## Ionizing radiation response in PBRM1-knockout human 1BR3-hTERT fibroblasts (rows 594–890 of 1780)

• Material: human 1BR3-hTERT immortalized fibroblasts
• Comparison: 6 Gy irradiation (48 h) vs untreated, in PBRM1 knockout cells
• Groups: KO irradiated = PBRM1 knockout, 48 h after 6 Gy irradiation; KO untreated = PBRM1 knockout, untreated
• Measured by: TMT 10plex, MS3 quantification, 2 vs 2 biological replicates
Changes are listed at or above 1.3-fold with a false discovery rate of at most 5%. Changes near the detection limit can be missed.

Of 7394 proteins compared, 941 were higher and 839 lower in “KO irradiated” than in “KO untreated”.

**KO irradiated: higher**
• ERG28 – Ergosterol biosynthetic protein 28 homolog [Q9UKR5]; 1.7x, 2/2 agree
• PCCB – Propionyl-CoA carboxylase beta chain, mitochondrial [P05166]; 1.7x, 2/2 agree
• GNB2 – Guanine nucleotide-binding protein G(I)/G(S)/G(T) subunit beta-2 [P62879]; 1.7x, 2/2 agree
• GATD3B – Glutamine amidotransferase-like class 1 domain-containing protein 3B, mitochondrial [A0A0B4J2D5]; 1.7x, 2/2 agree
• SNTB1 – Beta-1-syntrophin [Q13884]; 1.7x, 2/2 agree
• PTPN13 – Tyrosine-protein phosphatase non-receptor type 13 [Q12923]; 1.7x, 2/2 agree
• SERPINH1 – Serpin H1 [P50454]; 1.7x, 2/2 agree
• MCC – Colorectal mutant cancer protein [P23508]; 1.7x, 2/2 agree
• ATP9A – Probable phospholipid-transporting ATPase IIA [O75110]; 1.7x, 2/2 agree
• HFE – Hereditary hemochromatosis protein [Q30201]; 1.7x, 2/2 agree
• PRAF2 – PRA1 family protein 2 [O60831]; 1.7x, 2/2 agree
• SPARC – SPARC [P09486]; 1.7x, 2/2 agree
• LMBRD1 – Lysosomal cobalamin transport escort protein LMBD1 [Q9NUN5]; 1.7x, 2/2 agree
• MPPE1 – Metallophosphoesterase 1 [Q53F39]; 1.7x, 2/2 agree
• CDIPT – CDP-diacylglycerol--inositol 3-phosphatidyltransferase [O14735]; 1.7x, 2/2 agree
• DCUN1D3 – DCN1-like protein 3 [Q8IWE4]; 1.7x, 2/2 agree
• SELENBP1 – Methanethiol oxidase [Q13228]; 1.7x, 2/2 agree
• GGT7 – Glutathione hydrolase 7 [Q9UJ14]; 1.7x, 2/2 agree
• NDUFA8 – NADH dehydrogenase [ubiquinone] 1 alpha subcomplex subunit 8 [P51970]; 1.7x, 2/2 agree
• DNAJB2 – DnaJ homolog subfamily B member 2 [P25686]; 1.7x, 2/2 agree
• CD46 – Membrane cofactor protein [P15529]; 1.7x, 2/2 agree
• SLC38A7 – Sodium-coupled neutral amino acid transporter 7 [Q9NVC3]; 1.7x, 2/2 agree
• GDE1 – Glycerophosphodiester phosphodiesterase 1 [Q9NZC3]; 1.7x, 2/2 agree
• PNPLA2 – Patatin-like phospholipase domain-containing protein 2 [Q96AD5]; 1.7x, 2/2 agree
• NDUFA11 – NADH dehydrogenase [ubiquinone] 1 alpha subcomplex subunit 11 [Q86Y39]; 1.7x, 2/2 agree
• KDELR3 – ER lumen protein-retaining receptor 3 [O43731]; 1.7x, 2/2 agree
• ETFDH – Electron transfer flavoprotein-ubiquinone oxidoreductase, mitochondrial [Q16134]; 1.7x, 2/2 agree
• BPHL – Serine hydrolase BPHL [Q86WA6]; 1.7x, 2/2 agree
• ISCU – Iron-sulfur cluster assembly enzyme ISCU [Q9H1K1]; 1.7x, 2/2 agree
• COL1A1 – Collagen alpha-1(I) chain [P02452]; 1.7x, 2/2 agree
• PRDX5 – Peroxiredoxin-5, mitochondrial [P30044]; 1.7x, 2/2 agree
• ATP6V1G1 – V-type proton ATPase subunit G 1 [O75348]; 1.7x, 2/2 agree
• PML – Protein PML [P29590]; 1.7x, 2/2 agree
• COX6B1 – Cytochrome c oxidase subunit 6B1 [P14854]; 1.7x, 2/2 agree
• TTC19 – Tetratricopeptide repeat protein 19, mitochondrial [Q6DKK2]; 1.7x, 2/2 agree
• IFIT1 – Antiviral innate immune response effector IFIT1 [P09914]; 1.7x, 2/2 agree
• SSH1 – Protein phosphatase Slingshot homolog 1 [Q8WYL5]; 1.7x, 2/2 agree
• TMEM179B – Transmembrane protein 179B [Q7Z7N9]; 1.7x, 2/2 agree
• TGFB1 – Transforming growth factor beta-1 proprotein [P01137]; 1.6x, 2/2 agree
• BCKDHB – 2-oxoisovalerate dehydrogenase subunit beta, mitochondrial [P21953]; 1.6x, 2/2 agree
• MCCC2 – Methylcrotonoyl-CoA carboxylase beta chain, mitochondrial [Q9HCC0]; 1.6x, 2/2 agree
• CUL7 – Cullin-7 [Q14999]; 1.6x, 2/2 agree
• ACSF3 – Malonate--CoA ligase ACSF3, mitochondrial [Q4G176]; 1.6x, 2/2 agree
• SLC35G2 – Solute carrier family 35 member G2 [Q8TBE7]; 1.6x, 2/2 agree
• APP – Amyloid-beta precursor protein [P05067]; 1.6x, 2/2 agree
• HGSNAT – Heparan-alpha-glucosaminide N-acetyltransferase [Q68CP4]; 1.6x, 2/2 agree
• NDUFA4 – Cytochrome c oxidase subunit NDUFA4 [O00483]; 1.6x, 2/2 agree
• HSD17B11 – Estradiol 17-beta-dehydrogenase 11 [Q8NBQ5]; 1.6x, 2/2 agree
• CASK – Peripheral plasma membrane protein CASK [O14936]; 1.6x, 2/2 agree
• GALNT4 – Polypeptide N-acetylgalactosaminyltransferase 4 [Q8N4A0]; 1.6x, 2/2 agree
• SLC37A4 – Glucose-6-phosphate exchanger SLC37A4 [O43826]; 1.6x, 2/2 agree
• ZCCHC24 – Zinc finger CCHC domain-containing protein 24 [Q8N2G6]; 1.6x, 2/2 agree
• RAB29 – Ras-related protein Rab-7L1 [O14966]; 1.6x, 2/2 agree
• FYTTD1 – UAP56-interacting factor [Q96QD9]; 1.6x, 2/2 agree
• CYP51A1 – Lanosterol 14-alpha demethylase [Q16850]; 1.6x, 2/2 agree
• MGST3 – Glutathione S-transferase 3, mitochondrial [O14880]; 1.6x, 2/2 agree
• MAN2B1 – Lysosomal alpha-mannosidase [O00754]; 1.6x, 2/2 agree
• NBR1 – Next to BRCA1 gene 1 protein [Q14596]; 1.6x, 2/2 agree
• PNPLA6 – Patatin-like phospholipase domain-containing protein 6 [Q8IY17]; 1.6x, 2/2 agree
• SQOR – Sulfide:quinone oxidoreductase, mitochondrial [Q9Y6N5]; 1.6x, 2/2 agree
• BCKDHA – 2-oxoisovalerate dehydrogenase subunit alpha, mitochondrial [P12694]; 1.6x, 2/2 agree
• CRAT – Carnitine O-acetyltransferase [P43155]; 1.6x, 2/2 agree
• PCDHGA9 – Protocadherin gamma-A9 [Q9Y5G4]; 1.6x, 2/2 agree
• GRAMD2B – GRAM domain-containing protein 2B [Q96HH9]; 1.6x, 2/2 agree
• APOBEC3G – DNA dC->dU-editing enzyme APOBEC-3G [Q9HC16]; 1.6x, 2/2 agree
• AGTRAP – Type-1 angiotensin II receptor-associated protein [Q6RW13]; 1.6x, 2/2 agree
• LGMN – Legumain [Q99538]; 1.6x, 2/2 agree
• ITPR3 – Inositol 1,4,5-trisphosphate-gated calcium channel ITPR3 [Q14573]; 1.6x, 2/2 agree
• ACADSB – Short/branched chain specific acyl-CoA dehydrogenase, mitochondrial [P45954]; 1.6x, 2/2 agree
• MVP – Major vault protein [Q14764]; 1.6x, 2/2 agree
• CYP2U1 – Cytochrome P450 2U1 [Q7Z449]; 1.6x, 2/2 agree
• CNPY2 – Protein canopy homolog 2 [Q9Y2B0]; 1.6x, 2/2 agree
• AGPAT4 – 1-acyl-sn-glycerol-3-phosphate acyltransferase delta [Q9NRZ5]; 1.6x, 2/2 agree
• IVD – Isovaleryl-CoA dehydrogenase, mitochondrial [P26440]; 1.6x, 2/2 agree
• CPT2 – Carnitine O-palmitoyltransferase 2, mitochondrial [P23786]; 1.6x, 2/2 agree
• LAMP2 – Lysosome-associated membrane glycoprotein 2 [P13473]; 1.6x, 2/2 agree
• EPB41 – Protein 4.1 [P11171]; 1.6x, 2/2 agree
• FKBP10 – Peptidyl-prolyl cis-trans isomerase FKBP10 [Q96AY3]; 1.6x, 2/2 agree
• SLIT3 – Slit homolog 3 protein [O75094]; 1.6x, 2/2 agree
• NPEPL1 – Probable aminopeptidase NPEPL1 [Q8NDH3]; 1.6x, 2/2 agree
• ACOX3 – Peroxisomal acyl-coenzyme A oxidase 3 [O15254]; 1.6x, 2/2 agree
• BCAT2 – Branched-chain-amino-acid aminotransferase, mitochondrial [O15382]; 1.6x, 2/2 agree
• SEC22B – Vesicle-trafficking protein SEC22b [O75396]; 1.6x, 2/2 agree
• MCCC1 – Methylcrotonoyl-CoA carboxylase subunit alpha, mitochondrial [Q96RQ3]; 1.6x, 2/2 agree
• RAB31 – Ras-related protein Rab-31 [Q13636]; 1.6x, 2/2 agree
• COX6C – Cytochrome c oxidase subunit 6C [P09669]; 1.6x, 2/2 agree
• POR – NADPH--cytochrome P450 reductase [P16435]; 1.6x, 2/2 agree
• GPR108 – Protein GPR108 [Q9NPR9]; 1.6x, 2/2 agree
• MANBA – Beta-mannosidase [O00462]; 1.6x, 2/2 agree
• ALG3 – Dol-P-Man:Man(5)GlcNAc(2)-PP-Dol alpha-1,3-mannosyltransferase [Q92685]; 1.6x, 2/2 agree
• ACAA1 – 3-ketoacyl-CoA thiolase, peroxisomal [P09110]; 1.6x, 2/2 agree
• LAMP1 – Lysosome-associated membrane glycoprotein 1 [P11279]; 1.6x, 2/2 agree
• TNS2 – Tensin-2 [Q63HR2]; 1.6x, 2/2 agree
• P3H4 – Endoplasmic reticulum protein SC65 [Q92791]; 1.6x, 2/2 agree
• MXRA7 – Matrix-remodeling-associated protein 7 [P84157]; 1.6x, 2/2 agree
• RRAS – Ras-related protein R-Ras [P10301]; 1.6x, 2/2 agree
• COX5B – Cytochrome c oxidase subunit 5B, mitochondrial [P10606]; 1.6x, 2/2 agree
• SLC35F6 – Solute carrier family 35 member F6 [Q8N357]; 1.6x, 2/2 agree
• COL6A2 – Collagen alpha-2(VI) chain [P12110]; 1.6x, 2/2 agree
• ARMC10 – Armadillo repeat-containing protein 10 [Q8N2F6]; 1.6x, 2/2 agree
• ITPRIP – Inositol 1,4,5-trisphosphate receptor-interacting protein [Q8IWB1]; 1.6x, 2/2 agree
• GLG1 – Golgi apparatus protein 1 [Q92896]; 1.6x, 2/2 agree
• ENPP1 – Ectonucleotide pyrophosphatase/phosphodiesterase family member 1 [P22413]; 1.6x, 2/2 agree
• ALDH3A2 – Aldehyde dehydrogenase family 3 member A2 [P51648]; 1.6x, 2/2 agree
• P4HTM – Transmembrane prolyl 4-hydroxylase [Q9NXG6]; 1.6x, 2/2 agree
• NDUFS5 – NADH dehydrogenase [ubiquinone] iron-sulfur protein 5 [O43920]; 1.6x, 2/2 agree
• C8orf82 – UPF0598 protein C8orf82 [Q6P1X6]; 1.6x, 2/2 agree
• ATP6V0A1 – V-type proton ATPase 116 kDa subunit a 1 [Q93050]; 1.6x, 2/2 agree
• DHRS7 – Dehydrogenase/reductase SDR family member 7 [Q9Y394]; 1.6x, 2/2 agree
• PGRMC2 – Membrane-associated progesterone receptor component 2 [O15173]; 1.6x, 2/2 agree
• TTC39C – Tetratricopeptide repeat protein 39C [Q8N584]; 1.6x, 2/2 agree
• CHPF2 – Chondroitin sulfate glucuronyltransferase [Q9P2E5]; 1.6x, 2/2 agree
• CHPF – Chondroitin sulfate synthase 2 [Q8IZ52]; 1.6x, 2/2 agree
• MT-CO2 – Cytochrome c oxidase subunit 2 [P00403]; 1.6x, 2/2 agree
• UQCC2 – Ubiquinol-cytochrome c reductase complex assembly factor 2 [Q9BRT2]; 1.6x, 2/2 agree
• NEK9 – Serine/threonine-protein kinase Nek9 [Q8TD19]; 1.6x, 2/2 agree
• PPIB – Peptidyl-prolyl cis-trans isomerase B [P23284]; 1.6x, 2/2 agree
• RAB3D – Ras-related protein Rab-3D [O95716]; 1.6x, 2/2 agree
• MGST1 – Microsomal glutathione S-transferase 1 [P10620]; 1.6x, 2/2 agree
• TRIM2 – Tripartite motif-containing protein 2 [Q9C040]; 1.6x, 2/2 agree
• AMPD3 – AMP deaminase 3 [Q01432]; 1.6x, 2/2 agree
• SMPD1 – Sphingomyelin phosphodiesterase [P17405]; 1.6x, 2/2 agree
• C2CD2 – C2 domain-containing protein 2 [Q9Y426]; 1.6x, 2/2 agree
• DSEL – Dermatan-sulfate epimerase-like protein [Q8IZU8]; 1.6x, 2/2 agree
• TP53BP1 – TP53-binding protein 1 [Q12888]; 1.6x, 2/2 agree
• GSTM2 – Glutathione S-transferase Mu 2 [P28161]; 1.6x, 2/2 agree
• SLC25A1 – Tricarboxylate transport protein, mitochondrial [P53007]; 1.6x, 2/2 agree
• TTC17 – Tetratricopeptide repeat protein 17 [Q96AE7]; 1.6x, 2/2 agree
• SLC9A1 – Sodium/hydrogen exchanger 1 [P19634]; 1.6x, 2/2 agree
• MIA3 – Transport and Golgi organization protein 1 homolog [Q5JRA6]; 1.6x, 2/2 agree
• SAMD8 – Sphingomyelin synthase-related protein 1 [Q96LT4]; 1.6x, 2/2 agree
• DNAJC10 – DnaJ homolog subfamily C member 10 [Q8IXB1]; 1.6x, 2/2 agree
• SUMF1 – Formylglycine-generating enzyme [Q8NBK3]; 1.6x, 2/2 agree
• ASMTL – Probable bifunctional dTTP/UTP pyrophosphatase/methyltransferase protein [O95671]; 1.5x, 2/2 agree
• PARP9 – Protein mono-ADP-ribosyltransferase PARP9 [Q8IXQ6]; 1.5x, 2/2 agree
• SCARB2 – Lysosome membrane protein 2 [Q14108]; 1.5x, 2/2 agree
• CHID1 – Chitinase domain-containing protein 1 [Q9BWS9]; 1.5x, 2/2 agree
• SELENOM – Selenoprotein M [Q8WWX9]; 1.5x, 2/2 agree
• SLC25A20 – Mitochondrial carnitine/acylcarnitine carrier protein [O43772]; 1.5x, 2/2 agree
• RAB5B – Ras-related protein Rab-5B [P61020]; 1.5x, 2/2 agree
• AMPD2 – AMP deaminase 2 [Q01433]; 1.5x, 2/2 agree
• PXDN – Peroxidasin homolog [Q92626]; 1.5x, 2/2 agree
• SURF1 – Surfeit locus protein 1 [Q15526]; 1.5x, 2/2 agree
• SUMF2 – Inactive C-alpha-formylglycine-generating enzyme 2 [Q8NBJ7]; 1.5x, 2/2 agree
• PTPRM – Receptor-type tyrosine-protein phosphatase mu [P28827]; 1.5x, 2/2 agree
• COMT – Catechol O-methyltransferase [P21964]; 1.5x, 2/2 agree
• PON2 – Serum paraoxonase/arylesterase 2 [Q15165]; 1.5x, 2/2 agree
• EPS8L2 – Epidermal growth factor receptor kinase substrate 8-like protein 2 [Q9H6S3]; 1.5x, 2/2 agree
• PDSS2 – All trans-polyprenyl-diphosphate synthase PDSS2 [Q86YH6]; 1.5x, 2/2 agree

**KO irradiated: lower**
• EIF4EBP1 – Eukaryotic translation initiation factor 4E-binding protein 1 [Q13541]; 1.8x, 2/2 agree
• PDCL3 – Phosducin-like protein 3 [Q9H2J4]; 1.8x, 2/2 agree
• PMF1 – Polyamine-modulated factor 1 [Q6P1K2]; 1.8x, 2/2 agree
• MORF4L1 – Mortality factor 4-like protein 1 [Q9UBU8]; 1.8x, 2/2 agree
• DLC1 – Rho GTPase-activating protein 7 [Q96QB1]; 1.8x, 2/2 agree
• LIN37 – Protein lin-37 homolog [Q96GY3]; 1.8x, 2/2 agree
• UBE2A – Ubiquitin-conjugating enzyme E2 A [P49459]; 1.8x, 2/2 agree
• SLC1A4 – Neutral amino acid transporter A [P43007]; 1.8x, 2/2 agree
• CDK5RAP2 – CDK5 regulatory subunit-associated protein 2 [Q96SN8]; 1.8x, 2/2 agree
• TOP3A – DNA topoisomerase 3-alpha [Q13472]; 1.8x, 2/2 agree
• MORF4L2 – Mortality factor 4-like protein 2 [Q15014]; 1.8x, 2/2 agree
• CDK6 – Cyclin-dependent kinase 6 [Q00534]; 1.8x, 2/2 agree
• MBD4 – Methyl-CpG-binding domain protein 4 [O95243]; 1.8x, 2/2 agree
• CDK1 – Cyclin-dependent kinase 1 [P06493]; 1.8x, 2/2 agree
• JPT2 – Jupiter microtubule associated homolog 2 [Q9H910]; 1.8x, 2/2 agree
• DSN1 – Kinetochore-associated protein DSN1 homolog [Q9H410]; 1.8x, 2/2 agree
• SURF2 – Surfeit locus protein 2 [Q15527]; 1.8x, 2/2 agree
• SMC4 – Structural maintenance of chromosomes protein 4 [Q9NTJ3]; 1.8x, 2/2 agree
• ZNF706 – Zinc finger protein 706 [Q9Y5V0]; 1.8x, 2/2 agree
• DCK – Deoxycytidine kinase [P27707]; 1.8x, 2/2 agree
• STXBP6 – Syntaxin-binding protein 6 [Q8NFX7]; 1.8x, 2/2 agree
• DNAJC17 – DnaJ homolog subfamily C member 17 [Q9NVM6]; 1.8x, 2/2 agree
• UBAP2 – Ubiquitin-associated protein 2 [Q5T6F2]; 1.7x, 2/2 agree
• RNF2 – E3 ubiquitin-protein ligase RING2 [Q99496]; 1.7x, 2/2 agree
• GABPB1 – GA-binding protein subunit beta-1 [Q06547]; 1.7x, 2/2 agree
• PBX2 – Pre-B-cell leukemia transcription factor 2 [P40425]; 1.7x, 2/2 agree
• TRMT13 – tRNA:m(4)X modification enzyme TRM13 homolog [Q9NUP7]; 1.7x, 2/2 agree
• JPT1 – Jupiter microtubule associated homolog 1 [Q9UK76]; 1.7x, 2/2 agree
• AK6 – Adenylate kinase isoenzyme 6 [Q9Y3D8]; 1.7x, 2/2 agree
• TPT1 – Translationally-controlled tumor protein [P13693]; 1.7x, 2/2 agree
• BACE1 – Beta-secretase 1 [P56817]; 1.7x, 2/2 agree
• CDC123 – Translation initiation factor eIF2 assembly protein [O75794]; 1.7x, 2/2 agree
• OTUD5 – OTU domain-containing protein 5 [Q96G74]; 1.7x, 2/2 agree
• FAM50A – Protein FAM50A [Q14320]; 1.7x, 2/2 agree
• ORC3 – Origin recognition complex subunit 3 [Q9UBD5]; 1.7x, 2/2 agree
• TCEA1 – Transcription elongation factor A protein 1 [P23193]; 1.7x, 2/2 agree
• C5orf22 – UPF0489 protein C5orf22 [Q49AR2]; 1.7x, 2/2 agree
• LRRC42 – Leucine-rich repeat-containing protein 42 [Q9Y546]; 1.7x, 2/2 agree
• TLE3 – Transducin-like enhancer protein 3 [Q04726]; 1.7x, 2/2 agree
• NR2F2 – COUP transcription factor 2 [P24468]; 1.7x, 2/2 agree
• SMC2 – Structural maintenance of chromosomes protein 2 [O95347]; 1.7x, 2/2 agree
• ELAC2 – Zinc phosphodiesterase ELAC protein 2 [Q9BQ52]; 1.7x, 2/2 agree
• DCTPP1 – dCTP pyrophosphatase 1 [Q9H773]; 1.7x, 2/2 agree
• CBX5 – Chromobox protein homolog 5 [P45973]; 1.7x, 2/2 agree
• NACA – Nascent polypeptide-associated complex subunit alpha [Q13765]; 1.7x, 2/2 agree
• SPATS2L – SPATS2-like protein [Q9NUQ6]; 1.7x, 2/2 agree
• TRIM11 – E3 ubiquitin-protein ligase TRIM11 [Q96F44]; 1.7x, 2/2 agree
• RBM24 – RNA-binding protein 24 [Q9BX46]; 1.7x, 2/2 agree
• FILIP1L – Filamin A-interacting protein 1-like [Q4L180]; 1.7x, 2/2 agree
• DCAF1 – DDB1- and CUL4-associated factor 1 [Q9Y4B6]; 1.7x, 2/2 agree
• PRMT3 – Protein arginine N-methyltransferase 3 [O60678]; 1.7x, 2/2 agree
• MOCS2 – Molybdopterin synthase catalytic subunit [O96007]; 1.7x, 2/2 agree
• ANKRD40 – Ankyrin repeat domain-containing protein 40 [Q6AI12]; 1.7x, 2/2 agree
• LENG1 – Leukocyte receptor cluster member 1 [Q96BZ8]; 1.7x, 2/2 agree
• ARHGAP29 – Rho GTPase-activating protein 29 [Q52LW3]; 1.7x, 2/2 agree
• IQCJ-SCHIP1 – IQCJ-SCHIP1 readthrough transcript protein [B3KU38]; 1.7x, 2/2 agree
• CD320 – CD320 antigen [Q9NPF0]; 1.7x, 2/2 agree
• ERI1 – 3'-5' exoribonuclease 1 [Q8IV48]; 1.7x, 2/2 agree
• ZNF593 – Zinc finger protein 593 [O00488]; 1.7x, 2/2 agree
• H1-2 – Histone H1.2 [P16403]; 1.7x, 2/2 agree
• PCNT – Pericentrin [O95613]; 1.7x, 2/2 agree
• PHAX – Phosphorylated adapter RNA export protein [Q9H814]; 1.7x, 2/2 agree
• DDX59 – Probable ATP-dependent RNA helicase DDX59 [Q5T1V6]; 1.7x, 2/2 agree
• INO80B – INO80 complex subunit B [Q9C086]; 1.7x, 2/2 agree
• CEP135 – Centrosomal protein of 135 kDa [Q66GS9]; 1.7x, 2/2 agree
• SEMA3A – Semaphorin-3A [Q14563]; 1.7x, 2/2 agree
• TOP2A – DNA topoisomerase 2-alpha [P11388]; 1.7x, 2/2 agree
• TTC4 – Tetratricopeptide repeat protein 4 [O95801]; 1.7x, 2/2 agree
• ERCC6L – DNA excision repair protein ERCC-6-like [Q2NKX8]; 1.7x, 2/2 agree
• RBBP7 – Histone-binding protein RBBP7 [Q16576]; 1.7x, 2/2 agree
• PDCD2 – Programmed cell death protein 2 [Q16342]; 1.7x, 2/2 agree
• SGO2 – Shugoshin 2 [Q562F6]; 1.7x, 2/2 agree
• HAUS2 – HAUS augmin-like complex subunit 2 [Q9NVX0]; 1.7x, 2/2 agree
• BTF3 – Transcription factor BTF3 [P20290]; 1.7x, 2/2 agree
• TCF12 – Transcription factor 12 [Q99081]; 1.7x, 2/2 agree
• RNASEH1 – Ribonuclease H1 [O60930]; 1.7x, 2/2 agree
• ACD – Adrenocortical dysplasia protein homolog [Q96AP0]; 1.7x, 2/2 agree
• TUT1 – Speckle targeted PIP5K1A-regulated poly(A) polymerase [Q9H6E5]; 1.7x, 2/2 agree
• STMN1 – Stathmin [P16949]; 1.7x, 2/2 agree
• TNFRSF12A – Tumor necrosis factor receptor superfamily member 12A [Q9NP84]; 1.6x, 2/2 agree
• HAUS6 – HAUS augmin-like complex subunit 6 [Q7Z4H7]; 1.6x, 2/2 agree
• BCAR3 – Breast cancer anti-estrogen resistance protein 3 [O75815]; 1.6x, 2/2 agree
• FOXP4 – Forkhead box protein P4 [Q8IVH2]; 1.6x, 2/2 agree
• TFAP4 – Transcription factor AP-4 [Q01664]; 1.6x, 2/2 agree
• TOE1 – Target of EGR1 protein 1 [Q96GM8]; 1.6x, 2/2 agree
• ZEB2 – Zinc finger E-box-binding homeobox 2 [O60315]; 1.6x, 2/2 agree
• ZNF574 – Zinc finger protein 574 [Q6ZN55]; 1.6x, 2/2 agree
• DHPS – Deoxyhypusine synthase [P49366]; 1.6x, 2/2 agree
• TCF3 – Transcription factor E2-alpha [P15923]; 1.6x, 2/2 agree
• PUS7L – Pseudouridylate synthase PUS7L [Q9H0K6]; 1.6x, 2/2 agree
• PPM1G – Protein phosphatase 1G [O15355]; 1.6x, 2/2 agree
• GMPS – GMP synthase [glutamine-hydrolyzing] [P49915]; 1.6x, 2/2 agree
• YY1 – Transcriptional repressor protein YY1 [P25490]; 1.6x, 2/2 agree
• TINF2 – TERF1-interacting nuclear factor 2 [Q9BSI4]; 1.6x, 2/2 agree
• CIT – Citron Rho-interacting kinase [O14578]; 1.6x, 2/2 agree
• CEP128 – Centrosomal protein of 128 kDa [Q6ZU80]; 1.6x, 2/2 agree
• RPA3 – Replication protein A 14 kDa subunit [P35244]; 1.6x, 2/2 agree
• TMEM106C – Transmembrane protein 106C [Q9BVX2]; 1.6x, 2/2 agree
• SMARCAD1 – SWI/SNF-related matrix-associated actin-dependent regulator of chromatin subfamily A containing DEAD/H box 1 [Q9H4L7]; 1.6x, 2/2 agree
• DNAJB1 – DnaJ homolog subfamily B member 1 [P25685]; 1.6x, 2/2 agree
• AVEN – Cell death regulator Aven [Q9NQS1]; 1.6x, 2/2 agree
• NSMCE4A – Non-structural maintenance of chromosomes element 4 homolog A [Q9NXX6]; 1.6x, 2/2 agree
• YAE1 – Protein YAE1 homolog [Q9NRH1]; 1.6x, 2/2 agree
• PHLDA2 – Pleckstrin homology-like domain family A member 2 [Q53GA4]; 1.6x, 2/2 agree
• GSTCD – Glutathione S-transferase C-terminal domain-containing protein [Q8NEC7]; 1.6x, 2/2 agree
• TRIM59 – Tripartite motif-containing protein 59 [Q8IWR1]; 1.6x, 2/2 agree
• PSME3IP1 – PSME3-interacting protein [Q9GZU8]; 1.6x, 2/2 agree
• RNGTT – mRNA-capping enzyme [O60942]; 1.6x, 2/2 agree
• NCAPH – Condensin complex subunit 2 [Q15003]; 1.6x, 2/2 agree
• ARPP19 – cAMP-regulated phosphoprotein 19 [P56211]; 1.6x, 2/2 agree
• SH2D4A – SH2 domain-containing protein 4A [Q9H788]; 1.6x, 2/2 agree
• FOSL1 – Fos-related antigen 1 [P15407]; 1.6x, 2/2 agree
• DEK – Protein DEK [P35659]; 1.6x, 2/2 agree
• GEMIN4 – Gem-associated protein 4 [P57678]; 1.6x, 2/2 agree
• CIZ1 – Cip1-interacting zinc finger protein [Q9ULV3]; 1.6x, 2/2 agree
• NEDD1 – Protein NEDD1 [Q8NHV4]; 1.6x, 2/2 agree
• EED – Polycomb protein EED [O75530]; 1.6x, 2/2 agree
• BCCIP – BRCA2 and CDKN1A-interacting protein [Q9P287]; 1.6x, 2/2 agree
• SYDE1 – Rho GTPase-activating protein SYDE1 [Q6ZW31]; 1.6x, 2/2 agree
• RAD1 – Cell cycle checkpoint protein RAD1 [O60671]; 1.6x, 2/2 agree
• NCAPD2 – Condensin complex subunit 1 [Q15021]; 1.6x, 2/2 agree
• NOLC1 – Nucleolar and coiled-body phosphoprotein 1 [Q14978]; 1.6x, 2/2 agree
• DHX34 – Probable ATP-dependent RNA helicase DHX34 [Q14147]; 1.6x, 2/2 agree
• RPA2 – Replication protein A 32 kDa subunit [P15927]; 1.6x, 2/2 agree
• GPKOW – G-patch domain and KOW motifs-containing protein [Q92917]; 1.6x, 2/2 agree
• PMM1 – Phosphomannomutase 1 [Q92871]; 1.6x, 2/2 agree
• CDKN3 – Cyclin-dependent kinase inhibitor 3 [Q16667]; 1.6x, 2/2 agree
• CHTF18 – Chromosome transmission fidelity protein 18 homolog [Q8WVB6]; 1.6x, 2/2 agree
• PSIP1 – PC4 and SFRS1-interacting protein [O75475]; 1.6x, 2/2 agree
• SSNA1 – Microtubule nucleation factor SSNA1 [O43805]; 1.6x, 2/2 agree
• LRRC41 – Leucine-rich repeat-containing protein 41 [Q15345]; 1.6x, 2/2 agree
• DDX20 – Probable ATP-dependent RNA helicase DDX20 [Q9UHI6]; 1.6x, 2/2 agree
• MAPK8 – Mitogen-activated protein kinase 8 [P45983]; 1.6x, 2/2 agree
• HMGB2 – High mobility group protein B2 [P26583]; 1.6x, 2/2 agree
• NASP – Nuclear autoantigenic sperm protein [P49321]; 1.6x, 2/2 agree
• ZNF787 – Zinc finger protein 787 [Q6DD87]; 1.6x, 2/2 agree
• NUCKS1 – Nuclear ubiquitous casein and cyclin-dependent kinase substrate 1 [Q9H1E3]; 1.6x, 2/2 agree
• HMGB3 – High mobility group protein B3 [O15347]; 1.6x, 2/2 agree
• CGAS – Cyclic GMP-AMP synthase [Q8N884]; 1.6x, 2/2 agree
• HMGB1 – High mobility group protein B1 [P09429]; 1.6x, 2/2 agree
• NR2C2 – Nuclear receptor subfamily 2 group C member 2 [P49116]; 1.6x, 2/2 agree
• MED15 – Mediator of RNA polymerase II transcription subunit 15 [Q96RN5]; 1.6x, 2/2 agree
• NELFE – Negative elongation factor E [P18615]; 1.6x, 2/2 agree
• RRP36 – Ribosomal RNA processing protein 36 homolog [Q96EU6]; 1.6x, 2/2 agree
• SMARCAL1 – SWI/SNF-related matrix-associated actin-dependent regulator of chromatin subfamily A-like protein 1 [Q9NZC9]; 1.6x, 2/2 agree
• NSD3 – Histone-lysine N-methyltransferase NSD3 [Q9BZ95]; 1.6x, 2/2 agree
• SPOUT1 – 28S rRNA (uridine-N(3))-methyltransferase [Q5T280]; 1.6x, 2/2 agree
• H1-5 – Histone H1.5 [P16401]; 1.6x, 2/2 agree